## Elongation factor Ts, mitochondrial (LOC100819808) in Glycine max [I1N5M3]

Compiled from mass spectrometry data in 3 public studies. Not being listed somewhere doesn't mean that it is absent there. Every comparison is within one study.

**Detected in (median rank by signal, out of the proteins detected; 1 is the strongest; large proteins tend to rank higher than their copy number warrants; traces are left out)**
radicle — rank 1700 of 3100 (1 study)
root — rank 3700 of 5500 (1 study)
leaf — rank 4600 of 7200 (1 study)

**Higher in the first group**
roots including hypocotyl of 4-day-old soybean seedlings, cultivar Enrei; flooding (2 days) vs non-flooded, in wild type: 1.6x (n=3)